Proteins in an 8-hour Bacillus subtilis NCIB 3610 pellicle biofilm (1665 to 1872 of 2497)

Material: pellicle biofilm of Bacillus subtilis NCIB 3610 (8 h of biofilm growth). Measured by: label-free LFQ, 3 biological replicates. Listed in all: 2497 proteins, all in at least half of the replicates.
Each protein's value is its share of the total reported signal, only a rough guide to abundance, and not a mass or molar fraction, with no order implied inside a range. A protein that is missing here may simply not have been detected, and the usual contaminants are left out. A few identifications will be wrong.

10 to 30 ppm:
gene,protein
acuA,Acetoin utilization protein AcuA
albE,Antilisterial bacteriocin subtilosin biosynthesis protein AlbE
aldX,Putative aldehyde dehydrogenase AldX
alsR,HTH-type transcriptional regulator AlsR
alsT,Amino-acid carrier protein AlsT
amiN,Amicoumacin kinase
ansZ,L-asparaginase 2
asnH,Asparagine synthetase [glutamine-hydrolyzing] 2
bacA,Prephenate decarboxylase
bceR,Sensory transduction protein BceR
cccA,Cytochrome c-550
cdaA,Cyclic di-AMP synthase CdaA
cheD,Chemoreceptor glutamine deamidase CheD
citR,HTH-type transcriptional regulator CitR
cssS,Sensor histidine kinase CssS
ctsR,Transcriptional regulator CtsR
cutJ,Copper transport protein CutJ
cysL,HTH-type transcriptional regulator CysL
czrA,HTH-type transcriptional repressor CzrA
darB,Cyclic di-AMP receptor B
desR,Transcriptional regulatory protein DesR
dgk,Deoxyguanosine kinase
dinB,Protein DinB
dnaB,Replicative helicase loading/DNA remodeling protein DnaB
ecfT,Energy-coupling factor transporter transmembrane protein EcfT
ecsB,Protein EcsB
epsE,Putative glycosyltransferase EpsE
epsN,Putative pyridoxal phosphate-dependent aminotransferase EpsN
fabHB,Beta-ketoacyl-[acyl-carrier-protein] synthase III 2
fadR,Fatty acid metabolism regulator protein
flhP,Flagellar hook-basal body complex protein FlhP
fliT,Flagellar protein FliT
gabP,Gamma-aminobutyric acid permease
ganR,HTH-type transcriptional regulator GanR
gbsB,Choline dehydrogenase
gbsR,HTH-type transcriptional repressor GbsR
gdpP,Cyclic-di-AMP phosphodiesterase GdpP
glxK,Glycerate kinase
helD,DNA helicase IV
hemD,Uroporphyrinogen-III synthase
holB,DNA polymerase III subunit delta'
htpX,Protease HtpX homolog
iolB,5-deoxy-glucuronate isomerase
ipi,Intracellular proteinase inhibitor
kdgR,HTH-type transcriptional regulator KdgR
khpA,RNA-binding protein KhpA
kinC,Sporulation kinase C
kinD,Sporulation kinase D
licB,Lichenan-specific phosphotransferase enzyme IIB component
licT,Transcription antiterminator LicT
malK,Sensor histidine kinase MalK
mecB,Adapter protein MecA 2
metP,Methionine import system permease protein MetP
mhqE,Putative ring-cleaving dioxygenase MhqE
minJ,Cell division topological determinant MinJ
mneP,Manganese efflux system protein MneP
mntA,Manganese-binding lipoprotein MntA
moaA,"GTP 3',8-cyclase"
moeB,Molybdopterin-synthase adenylyltransferase
mprF,Phosphatidylglycerol lysyltransferase
nadD,Nicotinate-nucleotide adenylyltransferase
nfeD1,Membrane protein NfeD1b
niaP,Putative niacin/nicotinamide transporter NiaP
ntdR,NTD biosynthesis operon regulator NtdR
nth,Endonuclease III
opcR,HTH-type transcriptional repressor OpcR
padC,Phenolic acid decarboxylase PadC
pchR,HTH-type transcriptional regulator PchR
pksB,Probable polyketide biosynthesis zinc-dependent hydrolase PksB
pksI,Bacillaene synthase decarboxylase PksI
priA,Replication restart protein PriA
prpE,Bis(5'-nucleosyl)-tetraphosphatase PrpE [asymmetrical]
psd,Phosphatidylserine decarboxylase proenzyme
pstB1,Phosphate import ATP-binding protein PstB 1
pucR,Purine catabolism regulatory protein
qcrB,Menaquinol:cytochrome c reductase cytochrome b subunit
racX,Broad specificity amino-acid racemase RacX
rbsK,Ribokinase
recD2,ATP-dependent RecD2 DNA helicase
recG,ATP-dependent DNA helicase RecG
recX,Regulatory protein RecX
rghR,HTH-type transcriptional repressor RghR
ribT,Protein RibT
rnhA,14.7 kDa ribonuclease H-like protein
rqcP,RQC P-site tRNA stabilizing factor
rqcP2,Ribosome-associated protein quality control protein P2
rsgI,Anti-sigma-I factor RsgI
rsiW,Anti-sigma-W factor RsiW
sacP,PTS system sucrose-specific EIIBC component
sacT,SacPA operon antiterminator
sigF,RNA polymerase sigma-F factor
sigL,RNA polymerase sigma-54 factor
slrR,HTH-type transcriptional regulator SlrR
spoIIAA,Anti-sigma F factor antagonist
spoIVA,Stage IV sporulation protein A
spx,Global transcriptional regulator Spx
tagA,N-acetylglucosaminyldiphosphoundecaprenol N-acetyl-beta-D-mannosaminyltransferase
tagT,Polyisoprenyl-teichoic acid--peptidoglycan teichoic acid transferase TagT
tcyB,L-cystine transport system permease protein TcyB
tcyL,L-cystine transport system permease protein TcyL
thiC,Phosphomethylpyrimidine synthase
thiN,Thiamine pyrophosphokinase
tlpA,Methyl-accepting chemotaxis protein TlpA
tnrA,HTH-type transcriptional regulator TnrA
treA,Trehalose-6-phosphate hydrolase
truA,tRNA pseudouridine synthase A
xre,HTH-type transcriptional regulator Xre
yaaR,Uncharacterized protein YaaR
yabA,Replication initiation control protein YabA
ybfK,Carboxylesterase YbfK
ycbJ,Uncharacterized protein YcbJ
ycbU,Uncharacterized aminotransferase YcbU
ycdB,Uncharacterized protein YcdB
ycdC,Uncharacterized protein YcdC
yceB,Uncharacterized protein YceB
ycgA,Uncharacterized protein YcgA
yclE,AB hydrolase superfamily protein YclE
yclK,Sensor histidine kinase YclK
ycsG,Uncharacterized membrane protein YcsG
ydaT,Uncharacterized protein YdaT
ydbT,UPF0699 transmembrane protein YdbT
ydeE,Uncharacterized HTH-type transcriptional regulator YdeE
ydeF,Uncharacterized HTH-type transcriptional regulator YdeF
ydeJ,Uncharacterized lipoprotein YdeJ
ydgH,Putative membrane protein YdgH
ydjG,Uncharacterized protein YdjG
ydjH,UPF0603 protein YdjH
yetN,Uncharacterized protein YetN
yfiB,Uncharacterized ABC transporter ATP-binding protein YfiB
yfiC,Uncharacterized ABC transporter ATP-binding protein YfiC
yfkJ,Low molecular weight protein-tyrosine-phosphatase YfkJ
yfkK,UPF0435 protein YfkK
yfmK,Uncharacterized N-acetyltransferase YfmK
yfmP,HTH-type transcriptional regulator YfmP
ygaD,Putative multidrug export ATP-binding/permease protein YgaD
ygaE,UPF0421 protein YgaE
ygaN,Uncharacterized protein YgaN
yhaZ,Uncharacterized protein YhaZ
yhcT,Uncharacterized RNA pseudouridine synthase YhcT
yhdW,Putative glycerophosphodiester phosphodiesterase YhdW
yisP,Farnesyl diphosphate phosphatase YisP
yjcP,Uncharacterized protein YjcP
yjdI,Putative Cys-tRNA(Pro)/Cys-tRNA(Cys) deacylase YjdI
yjgD,Uncharacterized protein YjgD
yjhB,Putative ADP-ribose pyrophosphatase YjhB
yjiB,Putative cytochrome P450 YjiB
ykfC,Gamma-D-glutamyl-L-lysine dipeptidyl-peptidase
ykfD,Putative oligopeptide transport ATP-binding protein YkfD
yktD,Putative S-adenosyl-L-methionine-dependent methyltransferase YktD
ykyB,Uncharacterized protein YkyB
ylbH,Putative rRNA methyltransferase YlbH
ymaD,Uncharacterized protein YmaD
ymaE,Uncharacterized protein YmaE
ynzC,UPF0291 protein YnzC
yoaB,Putative transporter YoaB
yopH,SPbeta prophage-derived uncharacterized protein YopH
yoqW,Abasic site processing protein YoqW
yozE,UPF0346 protein YozE
yozI,Uncharacterized protein YozI
ypbG,Uncharacterized protein YpbG
ypgQ,Uncharacterized protein YpgQ
yqaR,Uncharacterized protein YqaR
yqeM,Putative methyltransferase YqeM
yqfW,Putative nucleotidase YqfW
yqgS,Lipoteichoic acid synthase-like YqgS
yqgV,UPF0045 protein YqgV
yqhQ,Uncharacterized protein YqhQ
yqjQ,Uncharacterized oxidoreductase YqjQ
yqxK,Uncharacterized protein YqxK
yraN,Uncharacterized HTH-type transcriptional regulator YraN
yrbC,Probable transcriptional regulatory protein YrbC
yrvD,Uncharacterized protein YrvD
ytcD,Uncharacterized HTH-type transcriptional regulator YtcD
ythP,Uncharacterized ABC transporter ATP-binding protein YthP
ytnA,Uncharacterized amino acid permease YtnA
ytnP,Probable quorum-quenching lactonase YtnP
ytoA,Uncharacterized transferase YtoA
yttA,Uncharacterized membrane protein YttA
yubA,Putative transport protein YubA
yueE,Putative phosphohydrolase YueE
yueH,Uncharacterized protein YueH
yunF,UPF0759 protein YunF
yurJ,Uncharacterized ABC transporter ATP-binding protein YurJ
yurK,Uncharacterized HTH-type transcriptional regulator YurK
yvaP,Uncharacterized HTH-type transcriptional regulator YvaP
yvbI,Uncharacterized protein YvbI
yvcN,Uncharacterized acetyltransferase YvcN
yvgK,Uncharacterized protein YvgK
yvrG,Sensor histidine kinase YvrG
yvyG,Uncharacterized protein YvyG
ywaD,Aminopeptidase YwaD
ywdH,Putative aldehyde dehydrogenase YwdH
ywhB,2-hydroxymuconate tautomerase
ywnG,Uncharacterized protein YwnG
ywoF,Uncharacterized protein YwoF
ywqE,Tyrosine-protein phosphatase YwqE
ywqG,Uncharacterized protein YwqG
ywqI,Protein YwqI
ywtG,Putative metabolite transport protein YwtG
yxaF,Uncharacterized HTH-type transcriptional regulator YxaF
yxbA,Uncharacterized protein YxbA
yxeI,Penicillin V acylase
yxiG,Uncharacterized protein YxiG
yxlJ,Putative 3-methyladenine DNA glycosylase
yyaE,Probable oxidoreductase YyaE
yyaQ,Uncharacterized protein YyaQ
yycI,Two-component system WalR/WalK regulatory protein YycI
yydK,Uncharacterized HTH-type transcriptional regulator YydK